== Short-chain fatty acids in the colon of sham-operated mice ==

Short-chain fatty acids were measured by gas chromatography–mass spectrometry in the colons of mice given sham surgery, the control group in a study of bariatric surgery. These fatty acids are made mainly by gut bacteria fermenting dietary fibre, and the study asks whether surgery-induced shifts in them could influence breast cancer growth.

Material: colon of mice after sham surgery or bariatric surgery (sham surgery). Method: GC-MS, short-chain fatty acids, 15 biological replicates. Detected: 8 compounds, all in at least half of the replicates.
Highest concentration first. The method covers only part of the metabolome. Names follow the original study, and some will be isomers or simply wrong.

• Acetic acid
• Butyric acid
• Propionic acid
• Valeric acid
• Isovaleric acid
• Hexanoic acid
• Heptanoic acid
• Octanoic acid

Acetic acid ranks highest, followed by butyric and propionic acids; acetate's dominance is typical of colonic bacterial fermentation. Isovaleric acid, a branched-chain product of bacterial protein fermentation, and the medium-chain acids are minor. The study does not say whether colon tissue or luminal contents were sampled.